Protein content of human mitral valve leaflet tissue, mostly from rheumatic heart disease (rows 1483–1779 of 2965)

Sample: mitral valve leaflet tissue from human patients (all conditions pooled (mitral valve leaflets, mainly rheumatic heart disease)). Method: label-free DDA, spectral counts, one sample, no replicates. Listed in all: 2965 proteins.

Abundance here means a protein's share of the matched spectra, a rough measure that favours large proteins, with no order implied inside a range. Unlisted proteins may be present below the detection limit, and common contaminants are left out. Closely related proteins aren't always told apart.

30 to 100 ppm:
- ABCE1
- ACADSB
- ACAT2
- AGK
- AHSA1
- AIF1
- AIP
- AK4
- ALDH1L1
- ALDH1L2
- ANP32E
- AP3S1
- APEH
- API5
- APOO
- ARMC10
- ARPC5L
- ARPIN
- ATG3
- ATP5MF-PTCD1
- ATP6V0D1
- BCAP29
- BLMH
- BPNT1
- C11orf54
- C11orf68
- CACYBP
- CAPRIN1
- CARS1
- CASK
- CAV2
- CCAR2
- CCS
- CD36
- CDH2
- CHP1
- CILP
- CMBL
- CNDP1
- COMMD3
- COPS3
- COPS5
- COPS8
- COQ9
- COX5B
- CPN1
- CPT1A
- CPT1B
- CPT2
- CRABP1
- CRAT
- CRIP2
- CSDE1
- CSPG4
- CSRP3
- CTHRC1
- CTSL
- CUL3
- CUL4B
- CUL5
- CYB5A
- CYBB
- CYRIB
- DAAM1
- DAD1
- DCLK1
- DCPS
- DCTN3
- DCUN1D1
- DDB1
- DDRGK1
- DDX19B
- DERA
- DGLUCY
- DIABLO
- DNAJB1
- DNAJB4
- DNM1L
- DYSF
- ECM2
- EEF1A2
- EIF2AK2
- EIF2S3
- EIF3D
- EIF3M
- EIF4B
- EIF6
- ELN
- ENAH
- ENOPH1
- ENPP1
- ENTPD1
- EPS8
- ERH
- ETFDH
- FAM120A
- FAM162A
- FARP1
- FDPS
- FECH
- FIBIN
- FKBP5
- FKBP7
- FN3KRP
- FUBP1
- FYCO1
- GABARAPL2
- GAS7
- GFPT1
- GFUS
- GLRX
- GMFB
- GMPPA
- GMPPB
- GNAO1
- GPC6
- GPD1
- GPD2
- GRB2
- GUCY1A1
- H2BC18
- HINT1
- HLA-DRB1
- HM13
- HMGCL
- HMGN1
- HMOX1
- HNRNPF
- HNRNPH2
- HPCAL1
- HSPB7
- HSPH1
- HYI
- IARS1
- IFI16
- IFIT1
- IFIT5
- IGKV1-6
- IQGAP2
- ISLR
- IVD
- JAGN1
- JUP
- KGD4
- KIF13A
- LAMA5
- LNPEP
- LPAR1
- LSM6
- LSS
- LXN
- LYVE1
- MACROD1
- MAN1A1
- MAPT
- MARCKSL1
- MCCC2
- ME1
- MESD
- MLEC
- MMUT
- MPRIP
- MYDGF
- MYLK3
- MYOM3
- NAPG
- NAXD
- NDUFA12
- NDUFA4
- NDUFB10
- NDUFB4
- NDUFB7
- NDUFB8
- NDUFS7
- NENF
- NHLRC2
- NRAS
- NT5C2
- NUDT21
- NUDT5
- NUTF2
- OSTF1
- PAICS
- PBXIP1
- PCBD1
- PCCA
- PCCB
- PDCD10
- PECAM1
- PIP4K2C
- PITPNB
- PITRM1
- PLD3
- PLIN1
- PML
- PMVK
- PNPO
- PPID
- PPME1
- PPP1CB
- PPP2R2A
- PPP2R5D
- PPP5C
- PRAF2
- PRCP
- PREP
- PRKACA
- PRKAR2B
- PRMT1
- PRPS1
- PRRC1
- PRXL2A
- PSMC4
- PSMD7
- PSMD8
- PTER
- PTGR2
- PTMS
- PTPRC
- PTPRS
- RAB18
- RAB1B
- RAB8B
- RAD23A
- RALA
- RALB
- RBM39
- RDX
- RECQL
- RMDN1
- RPA1
- RPL13AP3
- RPL28
- RPL29
- RPRD1B
- RPS15
- RPS20
- RPS26
- SAA1
- SCAMP3
- SCARA5
- SCCPDH
- SCPEP1
- SCRN2
- SETD7
- SF3A3
- SFRP1
- SFXN1
- SLC35A4
- SMC1A
- SMTN
- SNCA
- SNRNP70
- SNRPA
- SNRPD2
- SNX18
- SNX4
- SPCS3
- SPP1
- SRM
- SRP19
- SRP72
- SRPX
- SRRT
- STAT5B
- STXBP3
- SUCLA2
- SUCLG1
- SULF1
- SULT1A1
- SULT1A4
- SURF4
- SYNE3
- SYNPO2L
- TBC1D5
- TECR
- TES
- TFRC
- TIMM13
- TIMM50
- TMED4
- TOM1
- TPD52L1
- TSC22D1
- TSNAX
- TTC38
- TUBG1
- UBE2K
- UCHL3
- USP9X
- VSIG4
- VWF
- WASL
- WFS1
- XIRP1
- XPNPEP1
- YBX3